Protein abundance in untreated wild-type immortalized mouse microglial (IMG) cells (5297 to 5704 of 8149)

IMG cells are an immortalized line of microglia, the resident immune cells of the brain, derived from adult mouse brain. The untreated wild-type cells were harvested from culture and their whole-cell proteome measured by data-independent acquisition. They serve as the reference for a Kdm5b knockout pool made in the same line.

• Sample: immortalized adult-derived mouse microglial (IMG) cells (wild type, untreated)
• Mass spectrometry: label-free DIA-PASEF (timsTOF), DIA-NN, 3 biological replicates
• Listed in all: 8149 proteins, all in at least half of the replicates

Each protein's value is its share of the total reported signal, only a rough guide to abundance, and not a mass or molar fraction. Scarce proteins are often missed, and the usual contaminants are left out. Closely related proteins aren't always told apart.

Tfb2m [Q3TL26]: 20 ppm; Odf2 [A3KGV1]: 20 ppm; Med27 [Q9DB40]: 20 ppm; Rpap1 [Q80TE0]: 20 ppm; Plxna2 [P70207]: 20 ppm; Fcsk [Q7TMC8]: 20 ppm; Atf6b [O35451]: 20 ppm; Arhgap27 [A2AB59]: 20 ppm; Taf5 [Q8C092]: 20 ppm; Bard1 [O70445]: 20 ppm; Kbtbd2 [G3X9X1]: 20 ppm; Znf687 [Q9D2D7]: 20 ppm; Nsun6 [Q7TS68]: 20 ppm.
Fundc1 [Q9DB70]: 20 ppm; Alg11 [Q3TZM9]: 20 ppm; Synrg [Q5SV85]: 20 ppm; Chtf18 [Q8BIW9]: 20 ppm; Pdp1 [Q3UV70]: 20 ppm; Stard9 [Q80TF6]: 20 ppm; Rprd1a [Q8VDS4]: 20 ppm; rp9 [P97762]: 20 ppm; Setd1b [Q8CFT2]: 20 ppm; Pik3c2a [Q61194]: 20 ppm; Mau2 [Q9D2X5]: 20 ppm; Fam185a [Q7TPD2]: 20 ppm; Wasl [Q91YD9]: 20 ppm.
Samtor [Q8BXK4]: 20 ppm; Prpf40b [Q80W14]: 20 ppm; Dhrs13 [Q5SS80]: 20 ppm; Dgcr8 [Q9EQM6]: 20 ppm; Hdac4 [Q6NZM9]: 20 ppm; Fam177a1 [Q8BR63]: 20 ppm; Pkig [O70139]: 20 ppm; Hook3 [Q8BUK6]: 20 ppm; Slc38a9 [Q8BGD6]: 20 ppm; Cfp [P11680]: 20 ppm; Avl9 [Q80U56]: 20 ppm; Bptf [E9Q6A7]: 20 ppm; Dnajc1 [Q61712]: 20 ppm.
Nlrx1 [Q3TL44]: 20 ppm; Mtmr9 [Q9Z2D0]: 20 ppm; Dgke [Q9R1C6]: 20 ppm; Itfg1 [Q99KW9]: 20 ppm; Trex1 [Q91XB0]: 20 ppm; Fam111a [Q9D2L9]: 20 ppm; Cdk12 [Q14AX6]: 20 ppm; Bcl7c [O08664]: 20 ppm; Fyco1 [Q8VDC1]: 20 ppm; Llgl1 [Q80Y17]: 20 ppm; Znf800 [Q0VEE6]: 20 ppm; Tapt1 [Q4VBD2]: 20 ppm; Csnk1g1 [Q8BTH8]: 20 ppm.
Faap100 [A2ACJ2]: 20 ppm; Ccnb1 [P24860]: 20 ppm; Pign [Q9R1S3]: 20 ppm; Myo19 [Q5SV80]: 20 ppm; Pus7l [Q8CE46]: 20 ppm; Parp9 [Q8CAS9]: 20 ppm; Taf6 [Q62311]: 20 ppm; Zdhhc17 [Q80TN5]: 20 ppm; Yeats4 [Q9CR11]: 20 ppm; Nfyc [P70353]: 20 ppm; Ergic2 [Q9CR89]: 20 ppm; Arf2 [Q8BSL7]: 20 ppm; Slc38a10 [Q5I012]: 20 ppm.
Zyg11b [Q3UFS0]: 20 ppm; Tmem41b [Q8K1A5]: 20 ppm; Slc35a1 [Q61420]: 20 ppm; Ccnl1 [Q52KE7]: 20 ppm; Abraxas1 [Q8BPZ8]: 20 ppm; Hmg20a [Q9DC33]: 20 ppm; Btrc [Q3ULA2]: 20 ppm; Asap1 [Q9QWY8]: 20 ppm; Nup42 [Q8CIC2]: 20 ppm; Setd2 [E9Q5F9]: 20 ppm; Aven [Q9D9K3]: 20 ppm; Uxs1 [Q91XL3]: 20 ppm; Ahsa2 [Q8N9S3]: 20 ppm.
Zfp62 [Q8C827]: 19 ppm; Eapp [Q5BU09]: 19 ppm; Slc28a2 [O88627]: 19 ppm; Adar [Q99MU3]: 19 ppm; Exoc6 [Q8R313]: 19 ppm; Glipr2 [Q9CYL5]: 19 ppm; Dnajc15 [Q78YY6]: 19 ppm; Haus5 [Q9D786]: 19 ppm; Hscb [Q8K3A0]: 19 ppm; Taf7 [Q9R1C0]: 19 ppm; Utrn [E9Q6R7]: 19 ppm; Slc39a6 [Q8C145]: 19 ppm; Shq1 [Q7TMX5]: 19 ppm.
Osbpl3 [Q9DBS9]: 19 ppm; Tmem59 [Q9QY73]: 19 ppm; Hvcn1 [Q3U2S8]: 19 ppm; Mtfr1l [Q9CWE0]: 19 ppm; Mgmt [P26187]: 19 ppm; Pfdn6 [Q03958]: 19 ppm; Atg12 [Q9CQY1]: 19 ppm; Parp10 [Q8CIE4]: 19 ppm; Pxk [Q8BX57]: 19 ppm; Mapk7 [Q9WVS8]: 19 ppm; Tmem63a [Q91YT8]: 19 ppm; Kifbp [Q6ZPU9]: 19 ppm; Zc3h8 [Q9JJ48]: 19 ppm.
Ubl3 [Q9Z2M6]: 19 ppm; Plxnd1 [Q3UH93]: 19 ppm; Tbp [P29037]: 19 ppm; Eif4enif1 [Q9EST3]: 19 ppm; Cdyl [Q9WTK2]: 19 ppm; Antxr2 [Q6DFX2]: 19 ppm; Chd7 [A2AJK6]: 19 ppm; Eny2 [Q9JIX0]: 19 ppm; Ppp1r12c [Q3UMT1]: 19 ppm; Ubr3 [Q5U430]: 19 ppm; Stard3nl [Q9DCI3]: 19 ppm; Afg2b [A0A7N9VSG0]: 19 ppm; Itsn1 [Q9Z0R4]: 19 ppm.
Mettl7a1 [Q8C6B0]: 19 ppm; Fnip1 [Q68FD7]: 19 ppm; Cdkn1a [P39689]: 19 ppm; Ggcx [Q9QYC7]: 19 ppm; Themis2 [Q91YX0]: 19 ppm; Mga [A2AWL7]: 19 ppm; Dicer1 [Q8R418]: 19 ppm; Reps2 [Q80XA6]: 19 ppm; Dynlt3 [P56387]: 19 ppm; Foxj3 [Q8BUR3]: 19 ppm; Pms1 [Q8K119]: 19 ppm; Nav1 [Q8CH77]: 19 ppm; Rnf41 [Q8BH75]: 19 ppm.
Rsf1 [E9PWW9]: 19 ppm; Taok2 [Q6ZQ29]: 19 ppm; Paip2b [Q91W45]: 19 ppm; Zbed6 [D2EAC2]: 19 ppm; Rpp21 [Q8R040]: 19 ppm; Abhd5 [Q9DBL9]: 19 ppm; B3GNT2 [Q9Z222]: 19 ppm; Afdn [Q9QZQ1]: 19 ppm; Gdap2 [Q9DBL2]: 19 ppm; Rnaseh1 [O70338]: 19 ppm; Inpp5k [Q8C5L6]: 19 ppm; Mapk8 [Q91Y86]: 19 ppm; Usp36 [B1AQJ2]: 19 ppm.
Gkap1 [Q9JMB0]: 19 ppm; Ostm1 [Q8BGT0]: 19 ppm; Sirt7 [Q8BKJ9]: 19 ppm; Ankrd50 [F7BE84]: 19 ppm; Rnasel [Q05921]: 19 ppm; Baz2a [Q91YE5]: 19 ppm; Klhl42 [Q8BFQ9]: 19 ppm; Tpmt [O55060]: 19 ppm; Fem1b [Q9Z2G0]: 19 ppm; Pick1 [Q62083]: 19 ppm; Tsc1 [Q9EP53]: 19 ppm; Ttpal [Q9D3D0]: 19 ppm; Cdca8 [Q8BHX3]: 19 ppm.
Ndufaf5 [A2APY7]: 19 ppm; Aldh5a1 [Q8BWF0]: 19 ppm; Irf4 [Q64287]: 19 ppm; B4galt7 [Q8R087]: 19 ppm; Prkcb [P68404]: 19 ppm; Ddx59 [Q9DBN9]: 19 ppm; Man1a2 [P39098]: 19 ppm; Ndc80 [Q9D0F1]: 19 ppm; Wdr62 [Q3U3T8]: 19 ppm; Rbmx2 [Q8R0F5]: 19 ppm; Zfp729b [Q80VN4]: 19 ppm; Mettl8 [A2AUU0]: 19 ppm; Adgre1 [Q61549]: 19 ppm.
Prkch [P23298]: 19 ppm; Nrde2 [Q80XC6]: 19 ppm; Katnb1 [Q8BG40]: 19 ppm; Fez2 [Q6TYB5]: 19 ppm; Tmem177 [Q8BPE4]: 19 ppm; Mettl21A [Q9CQL0]: 19 ppm; Alkbh8 [Q80Y20]: 19 ppm; Arhgap5 [P97393]: 19 ppm; Fastkd1 [Q6DI86]: 19 ppm; Ctbs [Q8R242]: 18 ppm; Mcm3ap [Q9WUU9]: 18 ppm; Calcoco1 [Q8CGU1]: 18 ppm; Dvl2 [Q60838]: 18 ppm.
Rnf181 [Q9CY62]: 18 ppm; Usp3 [Q91W36]: 18 ppm; Trpc4ap [Q9JLV2]: 18 ppm; Capn7 [Q9R1S8]: 18 ppm; Bmi1 [P25916]: 18 ppm; Nab2 [Q61127]: 18 ppm; Insr [P15208]: 18 ppm; Rundc1 [Q0VDN7]: 18 ppm; Tmem65 [Q4VAE3]: 18 ppm; Smc6 [Q924W5]: 18 ppm; Pank2 [Q7M753]: 18 ppm; Fn3krp [Q8K274]: 18 ppm; Aurka [P97477]: 18 ppm.
Pbxip1 [Q3TVI8]: 18 ppm; Spn [P15702]: 18 ppm; Tnfrsf26 [P83626]: 18 ppm; Gabarapl1 [Q8R3R8]: 18 ppm; Nme7 [Q9QXL8]: 18 ppm; Ofd1 [Q80Z25]: 18 ppm; Trim26 [Q99PN3]: 18 ppm; Uhrf1bp1 [B2KF50]: 18 ppm; Map4k1 [P70218]: 18 ppm; Sp2 [Q9D2H6]: 18 ppm; Znf830 [Q8R1N0]: 18 ppm; Hps3 [Q91VB4]: 18 ppm; Gnptab [Q69ZN6]: 18 ppm.
Rb1cc1 [Q9ESK9]: 18 ppm; Cant1 [Q8VCF1]: 18 ppm; Gnptg [Q6S5C2]: 18 ppm; Def6 [Q8C2K1]: 18 ppm; Ehbp1 [Q69ZW3]: 18 ppm; Nsd3 [Q6P2L6]: 18 ppm; 1600014C10Rik [A0A0U1RNT4]: 18 ppm; Tbc1d1 [Q60949]: 18 ppm; Trit1 [Q80UN9]: 18 ppm; Mrpl20 [Q9CQL4]: 18 ppm; Ctdspl2 [Q8BG15]: 18 ppm; Eef2kmt [Q3UZW7]: 18 ppm; Elp5 [Q99L85]: 18 ppm.
Slc19a1 [P41438]: 18 ppm; Diablo [Q9JIQ3]: 18 ppm; Pycr1 [Q922W5]: 18 ppm; Nfrkb [Q6PIJ4]: 18 ppm; Gstt2 [Q61133]: 18 ppm; Slc35a3 [Q8R1T4]: 18 ppm; Tysnd1 [Q9DBA6]: 18 ppm; Spred1 [Q924S8]: 18 ppm; Slfn9 [B1ARD6]: 18 ppm; Atf7 [Q8R0S1]: 18 ppm; Rbfa [Q6P3B9]: 18 ppm; Gpr137b [Q8BNQ3]: 18 ppm; Mrgbp [Q9DAT2]: 18 ppm.
Slc25a32 [Q8BMG8]: 18 ppm; Trappc5 [Q9CQA1]: 18 ppm; Sidt2 [Q8CIF6]: 18 ppm; Gpatch1 [Q9DBM1]: 18 ppm; Pir [Q9D711]: 18 ppm; Rnf31 [Q924T7]: 18 ppm; Ccdc66 [Q6NS45]: 18 ppm, found in 2 of 3; Edem2 [Q8BJT9]: 18 ppm; Mob3a [Q8BSU7]: 18 ppm; Cnrip1 [Q5M8N0]: 18 ppm; Arnt [P53762]: 18 ppm; Btbd10 [Q80X66]: 18 ppm; Il16 [O54824]: 18 ppm.
Commd7 [Q8BG94]: 18 ppm; Fnbp1l [Q8K012]: 18 ppm; Cetn3 [O35648]: 18 ppm; Pex16 [Q91XC9]: 18 ppm; Cnot9 [Q9JKY0]: 18 ppm; Fbll1 [Q80WS3]: 18 ppm; Mapkapk5 [O54992]: 18 ppm; Msh3 [P13705]: 18 ppm; Hcfc2 [Q9D968]: 18 ppm; Borcs6 [Q9D6W8]: 18 ppm; Znhit3 [Q9CQK1]: 18 ppm; Znf106 [O88466]: 18 ppm; Gm14305 [A2BE23]: 18 ppm.
Osbpl2 [Q8BX94]: 18 ppm; Tmem181a [A0A338P7C9]: 18 ppm; Zfp790 [Q80ZX2]: 18 ppm; Katna1 [Q9WV86]: 18 ppm; Grk6 [O70293]: 18 ppm; Ankrd44 [B2RXR6]: 18 ppm; Ldlr [P35951]: 18 ppm; Rimoc1 [Q8BR90]: 18 ppm; Pigx [Q99LV7]: 18 ppm; Trappc6a [Q78XR0]: 18 ppm; Tcp11l1 [Q8BTG3]: 18 ppm; Itpk1 [Q8BYN3]: 18 ppm; Ckap2 [Q3V1H1]: 18 ppm.
Ncaph2 [Q8BSP2]: 18 ppm; Arid1b [E9Q4N7]: 18 ppm; Aplf [Q9D842]: 18 ppm; Usp34 [Q6ZQ93]: 18 ppm; Pgap2 [Q3TQR0]: 18 ppm; Rabac1 [Q9Z0S9]: 18 ppm; Smdt1 [Q9DB10]: 18 ppm; Mettl18 [Q9CZ09]: 18 ppm; Rrm2 [P11157]: 18 ppm; Bcl2l1 [Q64373]: 18 ppm; Lrrk1 [Q3UHC2]: 18 ppm; Relch [Q148V7]: 18 ppm; Eef1akmt2 [Q9D853]: 18 ppm.
Neu1 [O35657]: 18 ppm; Stat2 [Q9WVL2]: 18 ppm; Sh3bp2 [Q06649]: 18 ppm; Rsbn1l [D3Z0K6]: 18 ppm; Znf281 [Q99LI5]: 18 ppm; Atp9b [P98195]: 18 ppm; Zfand2b [Q91X58]: 18 ppm; Wrap53 [Q8VC51]: 18 ppm; Niban1 [Q3UW53]: 18 ppm; Rcsd1 [Q3UZA1]: 18 ppm; Ap5b1 [Q3TAP4]: 18 ppm; Pag1 [Q3U1F9]: 18 ppm; Ctdspl [P58465]: 18 ppm.
Etnk1 [Q9D4V0]: 18 ppm; Uncharacterized protein KIAA1143 homolog (Q8K039): 18 ppm; Lclat1 [Q3UN02]: 18 ppm; Igf2bp2 [Q5SF07]: 18 ppm; Nktr [P30415]: 18 ppm; Trim65 [Q8BFW4]: 18 ppm; Ttc7b [E9Q6P5]: 18 ppm; Mtr [A6H5Y3]: 18 ppm; Arl6 [O88848]: 18 ppm; Nopchap1 [Q9CX66]: 18 ppm; Yju2 [Q9D6J3]: 18 ppm; Nmnat3 [Q99JR6]: 17 ppm; Bicra [F8VPZ9]: 17 ppm.
Rufy2 [Q8R4C2]: 17 ppm; Mllt1 [Q9ERL0]: 17 ppm; Dcp2 [Q9CYC6]: 17 ppm; Kdm5b [Q80Y84]: 17 ppm; Stk25 [Q9Z2W1]: 17 ppm; H2-T23 [P06339]: 17 ppm; Rreb1 [Q3UH06]: 17 ppm; Stx2 [Q00262]: 17 ppm; Clcn3 [P51791]: 17 ppm; Nusap1 [Q9ERH4]: 17 ppm; Tap1 [P21958]: 17 ppm; Scaper [B2RXS3]: 17 ppm; Zscan26 [Q5RJ54]: 17 ppm.
Aida [Q8C4Q6]: 17 ppm; Ikbke [Q9R0T8]: 17 ppm; Saraf [Q8R3Q0]: 17 ppm; Smg6 [P61406]: 17 ppm; Dag1 [Q62165]: 17 ppm; Fiz1 [Q9WTJ4]: 17 ppm; Mier1 [Q5UAK0]: 17 ppm; Serinc1 [Q9QZI8]: 17 ppm; Man1a1 [P45700]: 17 ppm; Ndufb1 [P0DN34]: 17 ppm; Tor4a [Q8BH02]: 17 ppm; Kif20a [P97329]: 17 ppm; Slc24a5 [Q8C261]: 17 ppm.
Vma12 [Q5SYH2]: 17 ppm; B3galt6 [Q91Z92]: 17 ppm; Fn1 [P11276]: 17 ppm; Rhob [P62746]: 17 ppm; Scn5a [Q9JJV9]: 17 ppm; Pomp [Q9CQT5]: 17 ppm; Smpdl3a [P70158]: 17 ppm; Arl2bp [Q9D385]: 17 ppm; Supt3 [Q8BVY4]: 17 ppm; Tmed8 [Q3UHI4]: 17 ppm; Eaf1 [Q9D4C5]: 17 ppm; Crebbp [P45481]: 17 ppm; Ezh1 [P70351]: 17 ppm.
Glce [Q9EPS3]: 17 ppm; Parp14 [Q2EMV9]: 17 ppm; Gid4 [Q9CPY6]: 17 ppm; Garre1 [Q8C5X1]: 17 ppm; Chmp7 [Q8R1T1]: 17 ppm; Pik3r6 [Q3U6Q4]: 17 ppm; Kct2 [Q8K201]: 17 ppm; Dynll2 [Q9D0M5]: 17 ppm; Cep192 [E9Q4Y4]: 17 ppm; Slc29a2 [Q61672]: 17 ppm; Lrba [Q9ESE1]: 17 ppm; Cdca7l [Q922M5]: 17 ppm; Trio [Q0KL02]: 17 ppm.
Triap1 [Q9D8Z2]: 17 ppm; Osbpl1a [Q91XL9]: 17 ppm; Tmem176b [Q9R1Q6]: 17 ppm; Gstt3 [Q99L20]: 17 ppm; Mrfap1 [Q9CQL7]: 17 ppm; Nfkbia [Q9Z1E3]: 17 ppm; Map2k5 [Q9WVS7]: 17 ppm; Cask [O70589]: 17 ppm; Il18 [P70380]: 17 ppm; Pdcd2l [Q8C5N5]: 17 ppm; Angel2 [Q8K1C0]: 17 ppm; Fbxl18 [E9PYR1]: 17 ppm; Gmeb2 [P58929]: 17 ppm.
Slc35e1 [Q8CD26]: 17 ppm; Znf592 [Q8BHZ4]: 17 ppm; Slc9a8 [Q8R4D1]: 17 ppm; Mylk4 [Q5SUV5]: 17 ppm, found in 2 of 3; Dnajb14 [Q149L6]: 17 ppm; Med19 [Q8C1S0]: 17 ppm; Mtrf1l [Q8BJU9]: 17 ppm; Daxx [O35613]: 17 ppm; Cmip [Q9D486]: 17 ppm; Fbxw11 [Q5SRY7]: 17 ppm; Csnk1e [Q9JMK2]: 17 ppm; Pkp2 [Q9CQ73]: 17 ppm; Fgd4 [Q91ZT5]: 17 ppm.
Calcrl [Q9R1W5]: 17 ppm; Mkrn2 [Q9ERV1]: 17 ppm; Zcchc17 [Q9ESX4]: 17 ppm; Slc30a6 [Q8BJM5]: 17 ppm; Phkg2 [Q9DB30]: 17 ppm; Pyroxd1 [Q3TMV7]: 17 ppm; Cachd1 [Q6PDJ1]: 17 ppm; Ube2j2 [Q6P073]: 17 ppm; Znf346 [Q9R0B7]: 17 ppm; Specc1l [Q2KN98]: 17 ppm; Terf2ip [Q91VL8]: 17 ppm; Abhd17b [Q7M759]: 17 ppm; Slc25a45 [Q8CFJ7]: 17 ppm.
Ccdc174 [Q3U155]: 17 ppm; Rnf123 [Q5XPI3]: 17 ppm; Cnep1r1 [Q3UJ81]: 17 ppm; Aebp2 [Q9Z248]: 17 ppm; Tmf1 [B9EKI3]: 17 ppm.